PE O-37:3

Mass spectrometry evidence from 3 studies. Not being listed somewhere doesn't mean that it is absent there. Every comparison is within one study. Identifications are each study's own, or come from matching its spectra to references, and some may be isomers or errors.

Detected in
• MIA PaCa-2 cells (Homo sapiens) | 1 study
• epididymal adipose tissue (Mus musculus) | 1 study
• cerebral cortex (Mus musculus) | 1 study
• skeletal muscle (Mus musculus) | 1 study

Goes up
• aged (112 weeks) vs young (8 weeks) — cerebral cortex of male C57BL/6J mice — 2.9× (n=5)
• aged (112 weeks) vs young (8 weeks) — femoral muscle of male C57BL/6J mice — 2.6× (n=5)